# Os03g0171900 (Os03g0171900 protein) in Oryza sativa [A3AEL4]

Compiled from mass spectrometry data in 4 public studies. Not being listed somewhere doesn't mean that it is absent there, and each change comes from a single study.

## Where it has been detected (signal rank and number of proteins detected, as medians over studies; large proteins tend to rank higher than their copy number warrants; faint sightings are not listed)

seed [rank 270 of 6000 (1 study)]
seedling [rank 900 of 4200 (1 study)]
leaf [rank 1300 of 7700 (2 studies, 990 to 1500)]

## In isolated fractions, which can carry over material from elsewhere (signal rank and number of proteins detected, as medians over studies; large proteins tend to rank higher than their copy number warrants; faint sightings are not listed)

mature grain, starch granules [rank 280 of 1200 (1 study)]

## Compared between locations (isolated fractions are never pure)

seed vs leaf — Oryza sativa — 5× higher (n=3)